Title: HemK2, Methyltransferase HEMK2 in Drosophila melanogaster

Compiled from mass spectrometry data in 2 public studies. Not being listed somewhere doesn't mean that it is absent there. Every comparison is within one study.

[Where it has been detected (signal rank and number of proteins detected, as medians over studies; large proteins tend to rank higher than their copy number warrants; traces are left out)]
- larva | rank 3300 of 5000 (1 study)
- prepupa | rank 4100 of 6900 (1 study)

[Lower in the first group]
- whole third instar Drosophila melanogaster larvae | POLγ exonuclease-deficient mtDNA mutator vs tamas wild-type control | 2-fold (n=4)